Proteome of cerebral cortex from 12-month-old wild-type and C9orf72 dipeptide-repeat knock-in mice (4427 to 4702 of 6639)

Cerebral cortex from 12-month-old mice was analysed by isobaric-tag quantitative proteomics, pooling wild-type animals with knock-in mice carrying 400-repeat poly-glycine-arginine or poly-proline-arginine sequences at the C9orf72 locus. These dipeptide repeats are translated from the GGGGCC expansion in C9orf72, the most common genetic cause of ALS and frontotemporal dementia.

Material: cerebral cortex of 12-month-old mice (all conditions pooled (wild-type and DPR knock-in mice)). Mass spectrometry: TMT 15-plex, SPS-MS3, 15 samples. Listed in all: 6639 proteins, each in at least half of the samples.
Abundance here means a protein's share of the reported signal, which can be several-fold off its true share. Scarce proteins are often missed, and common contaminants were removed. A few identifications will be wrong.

Frmd8 – FERM domain-containing protein 8 [Q3UFK8] [13 ppm]
Ppp1r3f – Protein phosphatase 1 regulatory subunit 3F [Q9JIG4] [13 ppm]
Golga1 – Golgin subfamily A member 1 [Q9CW79] [13 ppm]
Rprd2 – Regulation of nuclear pre-mRNA domain-containing protein 2 [Q6NXI6] [13 ppm]
Dcaf11 – DDB1- and CUL4-associated factor 11 [Q91VU6] [13 ppm]
Thoc3 – THO complex subunit 3 [Q8VE80] [13 ppm]
Wdr12 – Ribosome biogenesis protein WDR12 [Q9JJA4] [13 ppm]
Nup85 – Nuclear pore complex protein Nup85 [Q8R480] [13 ppm]
Plekha2 – Pleckstrin homology domain-containing family A member 2 [Q9ERS5] [13 ppm]
Ube3b – Ubiquitin-protein ligase E3B [Q9ES34] [13 ppm]
Emc4 – ER membrane protein complex subunit 4 [Q9CZX9] [13 ppm]
Polr2c – DNA-directed RNA polymerase II subunit RPB3 [P97760] [12 ppm]
Cox15 – Heme A synthase COX15 [Q8BJ03] [12 ppm]
Shoc2 – Leucine-rich repeat protein SHOC-2 [O88520] [12 ppm]
Pts – 6-pyruvoyl tetrahydrobiopterin synthase [Q9R1Z7] [12 ppm]
Plaat3 – Phospholipase A and acyltransferase 3 [Q8R3U1] [12 ppm]
Galnt16 – Polypeptide N-acetylgalactosaminyltransferase 16 [Q9JJ61] [12 ppm]
Ube2a – Ubiquitin-conjugating enzyme E2 A [Q9Z255] [12 ppm]
Q32M26 – Uncharacterized protein C11orf87 homolog [12 ppm]
Bbs2 – BBSome complex member BBS2 [Q9CWF6] [12 ppm]
Fhit – Bis(5'-adenosyl)-triphosphatase [O89106] [12 ppm]
Cnot2 – CCR4-NOT transcription complex subunit 2 [Q8C5L3] [12 ppm]
Morn4 – MORN repeat-containing protein 4 [Q6PGF2] [12 ppm]
Bag3 – BAG family molecular chaperone regulator 3 [Q9JLV1] [12 ppm]
Cog4 – Conserved oligomeric Golgi complex subunit 4 [Q8R1U1] [12 ppm]
Sh2d3c – SH2 domain-containing protein 3C [Q9QZS8] [12 ppm]
Atf6 – Cyclic AMP-dependent transcription factor ATF-6 alpha [F6VAN0] [12 ppm]
Nudt16 – U8 snoRNA-decapping enzyme [Q6P3D0] [12 ppm]
Sema4b – Semaphorin-4B [Q62179] [12 ppm]
Plbd2 – Putative phospholipase B-like 2 [Q3TCN2] [12 ppm]
Sdhd – Succinate dehydrogenase [ubiquinone] cytochrome b small subunit, mitochondrial [Q9CXV1] [12 ppm]
Ogfrl1 – Opioid growth factor receptor-like protein 1 [Q8VE52] [12 ppm]
Ip6k1 – Inositol hexakisphosphate kinase 1 [Q6PD10] [12 ppm]
Acvr1b – Activin receptor type-1B [Q61271] [12 ppm]
Tmod3 – Tropomodulin-3 [Q9JHJ0] [12 ppm]
Chchd4 – Mitochondrial intermembrane space import and assembly protein 40 [Q8VEA4] [12 ppm]
Mob2 – MOB kinase activator 2 [Q8VI63] [12 ppm]
Wdsub1 – WD repeat, SAM and U-box domain-containing protein 1 [Q9D0I6] [12 ppm]
Synm – Synemin [Q70IV5] [12 ppm]
Zc3h18 – Zinc finger CCCH domain-containing protein 18 [Q0P678] [12 ppm]
Mical1 – [F-actin]-monooxygenase MICAL1 [Q8VDP3] [12 ppm]
Snx17 – Sorting nexin-17 [Q8BVL3] [12 ppm]
Xpr1 – Solute carrier family 53 member 1 [Q9Z0U0] [12 ppm]
Cic – Protein capicua homolog [Q924A2] [12 ppm]
Nras – GTPase NRas [P08556] [12 ppm]
Fermt3 – Fermitin family homolog 3 [Q8K1B8] [12 ppm]
Timmdc1 – Complex I assembly factor TIMMDC1, mitochondrial [Q8BUY5] [12 ppm]
Ankrd46 – Ankyrin repeat domain-containing protein 46 [Q8BTZ5] [12 ppm]
Nyap1 – Neuronal tyrosine-phosphorylated phosphoinositide-3-kinase adapter 1 [Q6PFX7] [12 ppm]
Tmem9 – Proton-transporting V-type ATPase complex assembly regulator TMEM9 [Q9CR23] [12 ppm]
Vasp – Vasodilator-stimulated phosphoprotein [P70460] [12 ppm]
Nup43 – Nucleoporin Nup43 [P59235] [12 ppm]
Supt6h – Transcription elongation factor SPT6 [Q62383] [12 ppm]
Serac1 – Protein SERAC1 [Q3U213] [12 ppm]
Zfyve26 – Zinc finger FYVE domain-containing protein 26 [Q5DU37] [12 ppm]
Fbxo42 – F-box only protein 42 [Q6PDJ6] [12 ppm]
Slc8a3 – Sodium/calcium exchanger 3 [S4R2P9] [12 ppm]
Tph2 – Tryptophan 5-hydroxylase 2 [Q8CGV2] [12 ppm]
Cd151 – CD151 antigen [O35566] [12 ppm]
Mrpl21 – Large ribosomal subunit protein bL21m [Q9D1N9] [12 ppm]
Camlg – Guided entry of tail-anchored proteins factor CAMLG [P49070] [12 ppm]
Mrps18b – Small ribosomal subunit protein mS40 [Q99N84] [12 ppm]
Tle4/Tle1 – Transducin-like enhancer protein 4 [Q62441] [12 ppm]
Mertk – Tyrosine-protein kinase Mer [Q60805] [12 ppm]
Ctdp1 – RNA polymerase II subunit A C-terminal domain phosphatase [Q7TSG2] [12 ppm]
Entpd1 – Ectonucleoside triphosphate diphosphohydrolase 1 [P55772] [12 ppm]
Cep290 – Centrosomal protein of 290 kDa [Q6A078] [12 ppm]
Os9 – Protein OS-9 [Q8K2C7] [12 ppm]
Unc5c – Netrin receptor UNC5C [O08747] [12 ppm]
Agps – Alkyldihydroxyacetonephosphate synthase, peroxisomal [Q8C0I1] [12 ppm]
Pxn – Paxillin [Q8VI36] [12 ppm]
Epb41l4b – Band 4.1-like protein 4B [Q9JMC8] [12 ppm]
Fam241b – Protein FAM241B [Q9D882] [12 ppm]
Pla2g7 – Platelet-activating factor acetylhydrolase [Q60963] [12 ppm]
Ccdc90b – Coiled-coil domain-containing protein 90B, mitochondrial [Q8C3X2] [12 ppm]
Bcl2l2 – Bcl-2-like protein 2 [P70345] [12 ppm]
Kpna3 – Importin subunit alpha-4 [O35344] [12 ppm]
Spats2 – Spermatogenesis-associated serine-rich protein 2 [Q8K1N4] [12 ppm]
Iba57 – Iron-sulfur cluster assembly factor IBA57, mitochondrial [Q8CAK1] [12 ppm]
Kcnq5 – Potassium voltage-gated channel subfamily KQT member 5 [Q9JK45] [12 ppm]
Mast4 – Microtubule-associated serine/threonine-protein kinase 4 [Q811L6] [12 ppm]
Dpf2 – Zinc finger protein ubi-d4 [Q61103] [12 ppm]
Rcn1 – Reticulocalbin-1 [Q05186] [12 ppm]
Ube2r2 – Ubiquitin-conjugating enzyme E2 R2 [Q6ZWZ2] [12 ppm]
Grik5 – Glutamate receptor ionotropic, kainate 5 [Q61626] [12 ppm]
Mrpl30 – Large ribosomal subunit protein uL30m [Q9D7N6] [12 ppm]
Iglon5 – IgLON family member 5 [Q8HW98] [12 ppm]
Cog1 – Conserved oligomeric Golgi complex subunit 1 [Q9Z160] [12 ppm]
Jak1 – Tyrosine-protein kinase JAK1 [P52332] [12 ppm]
Snrpc – U1 small nuclear ribonucleoprotein C [Q62241] [12 ppm]
Cnot11 – CCR4-NOT transcription complex subunit 11 [Q9CWN7] [12 ppm]
Ube2j1 – Ubiquitin-conjugating enzyme E2 J1 [Q9JJZ4] [12 ppm]
Cdk5r1 – Cyclin-dependent kinase 5 activator 1 [P61809] [12 ppm]
Nhsl2 – NHS-like protein 2 [B1AXH1] [12 ppm]
Bmerb1 – bMERB domain-containing protein 1 [Q8R1Y2] [12 ppm]
Rasa2 – Ras GTPase-activating protein 2 [P58069] [12 ppm]
Shd – SH2 domain-containing adapter protein D [O88834] [12 ppm]
Cdk18 – Cyclin-dependent kinase 18 [Q04899] [12 ppm]
Dennd4b – DENN domain-containing protein 4B [Q3U1Y4] [12 ppm]
Map4k4 – Mitogen-activated protein kinase kinase kinase kinase 4 [P97820] [12 ppm]
Wars2 – Tryptophan--tRNA ligase, mitochondrial [Q9CYK1] [12 ppm]
Lrrc20 – Leucine-rich repeat-containing protein 20 [Q8CI70] [12 ppm]
Efnb1 – Ephrin-B1 [P52795] [12 ppm]
Tmeff2 – Tomoregulin-2 [Q9QYM9] [12 ppm]
Sqor – Sulfide:quinone oxidoreductase, mitochondrial [Q9R112] [12 ppm]
Ace – Angiotensin-converting enzyme [P09470] [12 ppm]
Trir – Telomerase RNA component interacting RNase [Q9D735] [12 ppm]
Ndufaf1 – Complex I intermediate-associated protein 30, mitochondrial [Q9CWX2] [12 ppm]
Ppp4c – Serine/threonine-protein phosphatase 4 catalytic subunit [P97470] [12 ppm]
Zfand1 – AN1-type zinc finger protein 1 [Q8BFR6] [12 ppm]
Arc – Activity-regulated cytoskeleton-associated protein [Q9WV31] [11 ppm]
Pank1 – Pantothenate kinase 1 [Q8K4K6] [11 ppm]
Itih3 – Inter-alpha-trypsin inhibitor heavy chain H3 [Q61704] [11 ppm]
Porcn – Protein-serine O-palmitoleoyltransferase porcupine [Q9JJJ7] [11 ppm]
Ganc – Neutral alpha-glucosidase C [Q8BVW0] [11 ppm]
Sephs2 – Selenide, water dikinase 2 [P97364] [11 ppm]
Dido1 – Death-inducer obliterator 1 [Q8C9B9] [11 ppm]
Sipa1l2 – Signal-induced proliferation-associated 1-like protein 2 [Q80TE4] [11 ppm]
Shisa6 – Protein shisa-6 [Q3UH99] [11 ppm]
Hsd17b7 – 3-keto-steroid reductase/17-beta-hydroxysteroid dehydrogenase 7 [O88736] [11 ppm]
Q8BN57 – Protein C3orf33 homolog [11 ppm]
Mtif3 – Translation initiation factor IF-3, mitochondrial [Q9CZD5] [11 ppm]
Cpne3 – Copine-3 [Q8BT60] [11 ppm]
F2 – Prothrombin [P19221] [11 ppm]
Tlnrd1 – Talin rod domain-containing protein 1 [Q9ERE8] [11 ppm]
Map3k11 – Mitogen-activated protein kinase kinase kinase 11 [Q80XI6] [11 ppm]
Crebbp – Histone lysine acetyltransferase CREBBP [P45481] [11 ppm]
Lama4 – Laminin subunit alpha-4 [P97927] [11 ppm]
Itpk1 – Inositol-tetrakisphosphate 1-kinase [Q8BYN3] [11 ppm]
Mrps17 – Small ribosomal subunit protein uS17m [Q9CQE3] [11 ppm]
H2-D1/H2-L – H-2 class I histocompatibility antigen, D-B alpha chain [P01899] [11 ppm]
Git2 – ARF GTPase-activating protein GIT2 [Q9JLQ2] [11 ppm]
Ubac1 – Ubiquitin-associated domain-containing protein 1 [Q8VDI7] [11 ppm]
Fbxo7 – F-box only protein 7 [Q3U7U3] [11 ppm]
Brap – BRCA1-associated protein [Q99MP8] [11 ppm]
Cpne7 – Copine-7 [Q0VE82] [11 ppm]
Chchd2 – Coiled-coil-helix-coiled-coil-helix domain-containing protein 2 [Q9D1L0] [11 ppm]
Bag2 – BAG family molecular chaperone regulator 2 [Q91YN9] [11 ppm]
Satb2 – DNA-binding protein SATB2 [Q8VI24] [11 ppm]
Usp33 – Ubiquitin carboxyl-terminal hydrolase 33 [Q8R5K2] [11 ppm]
Ppp2r2c – Serine/threonine-protein phosphatase 2A 55 kDa regulatory subunit B gamma isoform [Q8BG02] [11 ppm]
Cpeb2 – Cytoplasmic polyadenylation element-binding protein 2 [Q812E0] [11 ppm]
Fer – Tyrosine-protein kinase Fer [P70451] [11 ppm]
Miga1 – Mitoguardin 1 [Q4QQM5] [11 ppm]
Ppp1r16a – Protein phosphatase 1 regulatory subunit 16A [Q923M0] [11 ppm]
Kifc2 – Kinesin-like protein KIFC2 [O08672] [11 ppm]
Nab2 – NGFI-A-binding protein 2 [Q61127] [11 ppm]
Erg28 – Ergosterol biosynthetic protein 28 homolog [Q9ERY9] [11 ppm]
Spast – Spastin [Q9QYY8] [11 ppm]
Tia1 – Cytotoxic granule associated RNA binding protein TIA1 [P52912] [11 ppm]
Nat8l – N-acetylaspartate synthetase [Q3UGX3] [11 ppm]
Serinc5 – Serine incorporator 5 [Q8BHJ6] [11 ppm]
Stmn4 – Stathmin-4 [P63042] [11 ppm]
Lrriq1 – Leucine-rich repeat- and IQ domain-containing protein 1 [Q0P5X1] [11 ppm]
Irgm1 – Immunity-related GTPase family M protein 1 [Q60766] [11 ppm]
Pofut2 – GDP-fucose protein O-fucosyltransferase 2 [Q8VHI3] [11 ppm]
Ldhd – Probable D-lactate dehydrogenase, mitochondrial [Q7TNG8] [11 ppm]
Mtif2 – Translation initiation factor IF-2, mitochondrial [Q91YJ5] [11 ppm]
Cystm1 – Cysteine-rich and transmembrane domain-containing protein 1 [Q8K353] [11 ppm]
Map3k10 – Mitogen-activated protein kinase kinase kinase 10 [Q66L42] [11 ppm]
Dr1 – Protein Dr1 [Q91WV0] [11 ppm]
Pogz – Pogo transposable element with ZNF domain [Q8BZH4] [11 ppm]
Slc1a1 – Excitatory amino acid transporter 3 [P51906] [11 ppm]
Mrpl47 – Large ribosomal subunit protein uL29m [Q8K2Y7] [11 ppm]
Polr2h – DNA-directed RNA polymerases I, II, and III subunit RPABC3 [Q923G2] [11 ppm]
Dhx57 – Putative ATP-dependent RNA helicase DHX57 [Q6P5D3] [11 ppm]
Fbxl15 – F-box/LRR-repeat protein 15 [Q91W61] [11 ppm]
Mad1l1 – Mitotic spindle assembly checkpoint protein MAD1 [Q9WTX8] [11 ppm]
Snx18 – Sorting nexin-18 [Q91ZR2] [11 ppm]
Phf14 – PHD finger protein 14 [Q9D4H9] [11 ppm]
Slitrk5 – SLIT and NTRK-like protein 5 [Q810B7] [11 ppm]
Lrrk2 – Leucine-rich repeat serine/threonine-protein kinase 2 [Q5S006] [11 ppm]
Npepl1 – Probable aminopeptidase NPEPL1 [Q6NSR8] [11 ppm]
Pelp1 – Proline-, glutamic acid- and leucine-rich protein 1 [Q9DBD5] [11 ppm]
Smim12 – Small integral membrane protein 12 [Q78RX3] [11 ppm]
Snap23 – Synaptosomal-associated protein 23 [O09044] [11 ppm]
Abca7 – ATP-binding cassette sub-family A member 7 [Q91V24] [11 ppm]
Nars2 – Asparaginyl-tRNA synthetase [Q8BGV0] [11 ppm]
Gspt2 – Eukaryotic peptide chain release factor GTP-binding subunit ERF3B [Q149F3] [11 ppm]
Scrib – Protein scribble homolog [Q80U72] [11 ppm]
Usp25 – Ubiquitin carboxyl-terminal hydrolase 25 [P57080] [11 ppm]
Ogfod1 – Prolyl 3-hydroxylase OGFOD1 [Q3U0K8] [11 ppm]
Tomm6 – Mitochondrial import receptor subunit TOM6 homolog [Q9CQN3] [11 ppm]
Glrx2 – Glutaredoxin-2, mitochondrial [Q923X4] [11 ppm]
Sike1 – Suppressor of IKBKE 1 [Q9CPR7] [11 ppm]
Nsg2 – Neuronal vesicle trafficking-associated protein 2 [P47759] [11 ppm]
Rnf34 – E3 ubiquitin-protein ligase RNF34 [Q99KR6] [11 ppm]
Wdr20 – WD repeat-containing protein 20 [Q9D5R2] [11 ppm]
Spns1 – Protein spinster homolog 1 [Q8R0G7] [11 ppm]
Aqr – RNA helicase aquarius [Q8CFQ3] [11 ppm]
Gdpgp1 – GDP-D-glucose phosphorylase 1 [Q3TLS3] [11 ppm]
Ubr5 – E3 ubiquitin-protein ligase UBR5 [Q80TP3] [11 ppm]
Galns – N-acetylgalactosamine-6-sulfatase [Q571E4] [11 ppm]
Oxa1l – Mitochondrial inner membrane protein OXA1L [Q8BGA9] [11 ppm]
Glrx5 – Glutaredoxin-related protein 5, mitochondrial [Q80Y14] [11 ppm]
Pag1 – Phosphoprotein associated with glycosphingolipid-enriched microdomains 1 [Q3U1F9] [11 ppm]
Use1 – Vesicle transport protein USE1 [Q9CQ56] [11 ppm]
Sorbs3 – Vinexin [Q9R1Z8] [11 ppm]
Lamtor2 – Ragulator complex protein LAMTOR2 [Q9JHS3] [11 ppm]
Atf2 – Cyclic AMP-dependent transcription factor ATF-2 [P16951] [11 ppm]
Lzic – Protein LZIC [Q8K3C3] [11 ppm]
Cog7 – Conserved oligomeric Golgi complex subunit 7 [Q3UM29] [11 ppm]
Dmac2l – ATP synthase subunit s, mitochondrial [Q9CRA7] [11 ppm]
Mrpl4 – Large ribosomal subunit protein uL4m [Q9DCU6] [11 ppm]
Sra1 – Steroid receptor RNA activator 1 [Q80VJ2] [11 ppm]
Rapgefl1 – Rap guanine nucleotide exchange factor-like 1 [Q68EF8] [11 ppm]
Grsf1 – G-rich sequence factor 1 [Q8C5Q4] [11 ppm]
Col6a2 – Collagen alpha-2(VI) chain [Q02788] [11 ppm]
Usp20 – Ubiquitin carboxyl-terminal hydrolase 20 [Q8C6M1] [11 ppm]
Tusc3 – Dolichyl-diphosphooligosaccharide--protein glycosyltransferase subunit TUSC3 [Q8BTV1] [11 ppm]
Ankh – Mineralization regulator ANKH [Q9JHZ2] [11 ppm]
Map3k7 – Mitogen-activated protein kinase kinase kinase 7 [Q62073] [10 ppm]
Prag1 – Inactive tyrosine-protein kinase PRAG1 [Q571I4] [10 ppm]
Mrpl17 – Large ribosomal subunit protein bL17m [Q9D8P4] [10 ppm]
Fam219a – Protein FAM219A [Q9D772] [10 ppm]
Mest – Mesoderm-specific transcript protein [Q07646] [10 ppm]
Rrp12 – RRP12-like protein [Q6P5B0] [10 ppm]
Emc7 – Endoplasmic reticulum membrane protein complex subunit 7 [Q9EP72] [10 ppm]
Pqbp1 – Polyglutamine-binding protein 1 [Q91VJ5] [10 ppm]
Slc15a2 – Solute carrier family 15 member 2 [Q9ES07] [10 ppm]
Mrps25 – Small ribosomal subunit protein mS25 [Q9D125] [10 ppm]
Msi1 – RNA-binding protein Musashi homolog 1 [Q61474] [10 ppm]
Coa5 – Cytochrome c oxidase assembly factor 5 [Q99M07] [10 ppm]
Rnf13 – E3 ubiquitin-protein ligase RNF13 [O54965] [10 ppm]
Lrfn5 – Leucine-rich repeat and fibronectin type-III domain-containing protein 5 [Q8BXA0] [10 ppm]
Q3UE31 – Uncharacterized protein KIAA0930 homolog [10 ppm]
Tmem177 – Transmembrane protein 177 [Q8BPE4] [10 ppm]
Sgpl1 – Sphingosine-1-phosphate lyase 1 [Q8R0X7] [10 ppm]
Dhrs11 – Dehydrogenase/reductase SDR family member 11 [Q3U0B3] [10 ppm]
Ptpre – Receptor-type tyrosine-protein phosphatase epsilon [P49446] [10 ppm]
Snx13 – Sorting nexin-13 [Q6PHS6] [10 ppm]
Ppp4r2 – Serine/threonine-protein phosphatase 4 regulatory subunit 2 [Q0VGB7] [10 ppm]
Snx19 – Sorting nexin-19 [Q6P4T1] [10 ppm]
Pgrmc2 – Membrane-associated progesterone receptor component 2 [Q80UU9] [10 ppm]
Ift140 – Intraflagellar transport protein 140 homolog [E9PY46] [10 ppm]
Slc25a15 – Mitochondrial ornithine transporter 1 [Q9WVD5] [10 ppm]
Dnmt1 – DNA (cytosine-5)-methyltransferase 1 [P13864] [10 ppm]
Ppp1r14a – Protein phosphatase 1 regulatory subunit 14A [Q91VC7] [10 ppm]
Galnt2 – Polypeptide N-acetylgalactosaminyltransferase 2 [Q6PB93] [10 ppm]
Pcdhga4 – Protocadherin gamma-A4 [Q91XY4] [10 ppm]
Jph4 – Junctophilin-4 [Q80WT0] [10 ppm]
Cmtm5 – CKLF-like MARVEL transmembrane domain-containing protein 5 [Q9D6G9] [10 ppm]
Ppm1l – Protein phosphatase 1L [Q8BHN0] [10 ppm]
Crybb1 – Beta-crystallin B1 [Q9WVJ5] [10 ppm]
Dennd5a – DENN domain-containing protein 5A [Q6PAL8] [10 ppm]
Enpp4 – Bis(5'-adenosyl)-triphosphatase enpp4 [Q8BTJ4] [10 ppm]
Pcbd2 – Pterin-4-alpha-carbinolamine dehydratase 2 [Q9CZL5] [10 ppm]
Rmnd5a – E3 ubiquitin-protein ligase RMND5A [Q80YQ8] [10 ppm]
Stk4 – Serine/threonine-protein kinase 4 [Q9JI11] [10 ppm]
Cdc73 – Parafibromin [Q8JZM7] [10 ppm]
Nedd8 – Ubiquitin-like protein NEDD8 [P29595] [10 ppm]
Rgs20 – Regulator of G-protein signaling 20 [Q9QZB1] [10 ppm]
Frs2 – Fibroblast growth factor receptor substrate 2 [Q8C180] [10 ppm]
Ptpn4 – Tyrosine-protein phosphatase non-receptor type 4 [Q9WU22] [10 ppm]
Rgs12 – Regulator of G-protein signaling 12 [Q8CGE9] [10 ppm]
Vps37c – Vacuolar protein sorting-associated protein 37C [Q8R105] [10 ppm]
Coq8b – Atypical kinase COQ8B, mitochondrial [Q566J8] [10 ppm]
Ppp1r16b – Protein phosphatase 1 regulatory inhibitor subunit 16B [Q8VHQ3] [10 ppm]
Ighg2b – Immunoglobulin heavy constant gamma 2B [P01867] [10 ppm]
Elp6 – Elongator complex protein 6 [Q8BK75] [10 ppm]
Pld2 – Phospholipase D2 [P97813] [10 ppm]
Tacc2 – Transforming acidic coiled-coil-containing protein 2 [Q9JJG0] [10 ppm]
Dusp23 – Dual specificity protein phosphatase 23 [Q6NT99] [10 ppm]
Fam234a – Protein FAM234A [Q8C0Z1] [10 ppm]
Mrpl48 – Large ribosomal subunit protein mL48 [Q8JZS9] [10 ppm]
Lgi4 – Leucine-rich repeat LGI family member 4 [Q8K1S1] [10 ppm]
Napepld – N-acyl-phosphatidylethanolamine-hydrolyzing phospholipase D [Q8BH82] [10 ppm]
Dnajc27 – DnaJ homolog subfamily C member 27 [Q8CFP6] [10 ppm]
Spry2 – Protein sprouty homolog 2 [Q9QXV8] [10 ppm]
Rusc1 – AP-4 complex accessory subunit RUSC1 [Q8BG26] [10 ppm]
Tmem67 – Meckelin [Q8BR76] [10 ppm]
Armcx3 – Armadillo repeat-containing X-linked protein 3 [Q8BHS6] [10 ppm]
Mrpl20 – Large ribosomal subunit protein bL20m [Q9CQL4] [10 ppm]
Slit1 – Slit homolog 1 protein [Q80TR4] [10 ppm]
Mrpl44 – Large ribosomal subunit protein mL44 [Q9CY73] [10 ppm]
Tfip11 – Tuftelin-interacting protein 11 [Q9ERA6] [9.9 ppm]